ZNF749 (Zinc finger protein 749), Homo sapiens

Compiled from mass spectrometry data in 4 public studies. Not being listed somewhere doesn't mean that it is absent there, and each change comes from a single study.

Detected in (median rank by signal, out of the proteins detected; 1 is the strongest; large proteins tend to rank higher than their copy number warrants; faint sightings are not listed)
• OVCAR-8 cells: rank 820 of 6000 (1 study)
• D283 Med cells: rank 5700 of 9600 (1 study)

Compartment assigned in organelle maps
• nucleus: NCI-H1975 cells, NCI-H727 cells

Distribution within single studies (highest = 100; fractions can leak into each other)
• HCC1187 cells 100, BT-549 cells 88, HCC1937 cells 74, HCC1954 cells 67, down to HCC1569 cells 46
• CAL-51 cells 100, HCC1143 cells 90, MCF7 cells 74, HCC1419 cells 73, down to MDA-MB-157 cells 45